Title: Sus scrofa NP_001231079.1 transgelin

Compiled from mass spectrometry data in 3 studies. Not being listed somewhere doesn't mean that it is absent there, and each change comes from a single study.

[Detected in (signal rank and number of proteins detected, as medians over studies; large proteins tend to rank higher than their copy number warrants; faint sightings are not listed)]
- muscle satellite cells  rank 43 of 2700 (1 study)
- skeletal muscle (thigh)  rank 500 of 1700 (1 study)
- skeletal muscle (upper arm)  rank 480 of 1600 (1 study)

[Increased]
- satellite cells isolated from skeletal muscle of 3-day-old pigs and expanded in culture; differentiated vs proliferating, DMD: 2.2-fold (n=4)
- skeletal muscle of domestic pigs; DMD exon 52 deletion vs wild type, younger than 1 week: 1.9-fold (n=4)